Polar metabolites in human HT1080 fibrosarcoma cells grown in complete medium

HT1080 is a human fibrosarcoma cell line that is widely used to study ferroptosis, an iron-dependent cell death driven by lipid peroxidation. Here the cells were kept for 10 hours in DMEM containing both cystine and methionine. They were then trypsinized and washed, and their polar metabolites were extracted and measured by reversed-phase liquid chromatography–mass spectrometry in positive ion mode.

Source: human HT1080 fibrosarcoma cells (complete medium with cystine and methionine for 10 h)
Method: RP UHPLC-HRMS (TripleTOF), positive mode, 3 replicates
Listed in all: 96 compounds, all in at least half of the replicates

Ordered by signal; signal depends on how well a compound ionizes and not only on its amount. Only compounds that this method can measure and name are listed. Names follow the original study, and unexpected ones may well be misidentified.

| rank | metabolite |
| --- | --- |
| 1 | Phenylalanine |
| 2 | Tryptophan |
| 3 | Glutamic acid |
| 4 | Tyrosine |
| 5 | Glutathione |
| 6 | Isoleucine |
| 7 | Leucine |
| 8 | Glycerophosphocholine |
| 9 | Methionine |
| 10 | Creatine |
| 11 | 5'-Methylthioadenosine |
| 12 | Pantothenic acid |
| 13 | N-Acetylglutamine |
| 14 | Phosphorylcholine |
| 15 | Adenosine |
| 16 | Valine |
| 17 | Nicotinamide |
| 18 | Proline |
| 19 | Pyroglutamic acid |
| 20 | S-Adenosylhomocysteine |
| 21 | Glutamine |
| 22 | GMP |
| 23 | Choline |
| 24 | Citrulline |
| 25 | Hypoxanthine |
| 26 | LPC 16:0 |
| 27 | Threonine |
| 28 | Aspartic acid |
| 29 | Cytosine |
| 30 | gamma-Glutamylisoleucine |
| 31 | Betaine |
| 32 | Acetylcarnitine |
| 33 | LPE 18:1 |
| 34 | Lysine |
| 35 | S-Adenosylmethionine |
| 36 | Arginine |
| 37 | Guanine |
| 38 | LPC 14:0 |
| 39 | gamma-Glutamylleucine |
| 40 | LPC P-16:0 |
| 41 | Acetylcholine |
| 42 | CDP-ethanolamine |
| 43 | 1-Methylguanine |
| 44 | Uracil |
| 45 | Taurine |
| 46 | Carnitine |
| 47 | Cytidine |
| 48 | LPE 16:0 |
| 49 | Alanine |
| 50 | Kynurenine |
| 51 | Histidine |
| 52 | Cysteine |
| 53 | Leucyl-Aspartate |
| 54 | CAR 4:0 |
| 55 | Lumichrome |
| 56 | Anthranilic acid |
| 57 | Pyroglutamine |
| 58 | Prolylhydroxyproline |
| 59 | 4-Hydroxyproline |
| 60 | CAR 3:0 |
| 61 | 2-Methylnicotinamide |
| 62 | SDMA |
| 63 | Creatinine |
| 64 | 1-Methyladenosine |
| 65 | Succinyladenosine |
| 66 | Pipecolic acid |
| 67 | N2-Acetylornithine |
| 68 | LPE 18:2 |
| 69 | CAR 5:0 |
| 70 | 4-Trimethylammoniobutanoic acid |
| 71 | PC 16:0 |
| 72 | Asparagine |
| 73 | Ornithine |
| 74 | Leu-Pro |
| 75 | Methionine sulfoxide |
| 76 | 1-(beta-D-Ribofuranosyl)-1,4-dihydronicotinamide |
| 77 | Thymine |
| 78 | 1-Methylnicotinamide |
| 79 | N6,N6,N6-Trimethyllysine |
| 80 | N1-Methyl-2-pyridone-5-carboxamide |
| 81 | 2-Deoxygalactose |
| 82 | Cystathionine |
| 83 | Pivaloylcarnitine |
| 84 | GABA |
| 85 | Trehalose |
| 86 | 1-Methylhistidine |
| 87 | N2,N2-Dimethylguanosine |
| 88 | 2-Piperidinone |
| 89 | Isovalerylglycine |
| 90 | Hippuric acid |
| 91 | Glycine |
| 92 | CAR 12:0 |
| 93 | Homocysteine |
| 94 | 4-Methyleneglutamic acid |
| 95 | Phenylalanylphenylalanine |
| 96 | 2-Aminooctanoic acid |

Aromatic and branched-chain amino acids, glutamate and glutathione give the strongest signals, alongside choline-pathway compounds such as glycerophosphocholine and phosphorylcholine. Methionine-cycle intermediates (methionine, 5'-methylthioadenosine, S-adenosylhomocysteine and S-adenosylmethionine) are all detected. Peak areas also reflect how well each compound ionizes as well as how much of it is present, so ranks are only a rough guide to amount.